# 17(18)-EpETE

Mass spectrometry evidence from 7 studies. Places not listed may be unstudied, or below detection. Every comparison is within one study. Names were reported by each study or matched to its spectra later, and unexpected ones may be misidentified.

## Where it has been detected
- blood serum (Mus musculus): 3 studies
- blood plasma (Homo sapiens): 2 studies
- corpus luteum (Bos taurus): 1 study
- blood plasma (Mus musculus): 1 study
- colon (Rattus norvegicus): 1 study

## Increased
- EPA-FFA vs control diet [tumor-adjacent normal colon of male F344 Pirc rats]: 5.3-fold (n=7)
- low-dose TP-252 vs control diet [tumor-adjacent normal colon of male F344 Pirc rats]: 7-fold (n=7)
- high-dose TP-252 vs control diet [tumor-adjacent normal colon of male F344 Pirc rats]: 28-fold (n=7)
- high-dose TP-252 plus naproxen vs control diet [tumor-adjacent normal colon of male F344 Pirc rats]: 12-fold (n=7)

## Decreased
- coconut oil high-fat diet vs chow diet [blood plasma of male C57BL/6N mice fed for 24 weeks]: 5.1-fold (n=4)